Title: B4DNR3, cDNA FLJ52710, highly similar to Abhydrolase domain-containing protein 14B, Homo sapiens

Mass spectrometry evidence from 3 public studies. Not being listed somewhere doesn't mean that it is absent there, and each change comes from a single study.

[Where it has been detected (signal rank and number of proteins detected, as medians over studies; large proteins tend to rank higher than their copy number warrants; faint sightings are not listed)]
- gingival fibroblasts (Homo sapiens with Human alphaherpesvirus 1); #1300 of 5200 (1 study)
- T24 cells; #2200 of 5700 (1 study)
- blood platelets; #2600 of 4100 (1 study)